**Anionic metabolites in gastrocnemius muscle of lipoprotein lipase transgenic versus wild-type rabbits on a high-fat diet**

Lipoprotein lipase sits on capillary walls and hydrolyses triglycerides in circulating lipoproteins, releasing fatty acids that muscle and fat take up. Rabbits overexpressing this enzyme and wild-type rabbits were fed a high-fat diet for 16 weeks, fasted overnight, and their gastrocnemius muscle was analysed for small anionic metabolites by capillary electrophoresis mass spectrometry.

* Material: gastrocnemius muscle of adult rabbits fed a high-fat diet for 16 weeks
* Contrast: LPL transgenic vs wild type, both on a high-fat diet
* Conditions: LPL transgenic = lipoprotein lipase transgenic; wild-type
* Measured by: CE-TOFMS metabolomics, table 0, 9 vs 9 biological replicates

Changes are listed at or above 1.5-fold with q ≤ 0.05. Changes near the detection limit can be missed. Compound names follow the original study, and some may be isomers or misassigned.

Of 47 compounds compared, none was higher and 1 lower in “LPL transgenic” than in “wild-type”.

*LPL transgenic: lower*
NADH: 1.9-fold, 9/9 agree.

NADH is lower in the transgenic muscle. NADH is easily oxidised during tissue handling and extraction, so a difference in this cofactor should be read cautiously.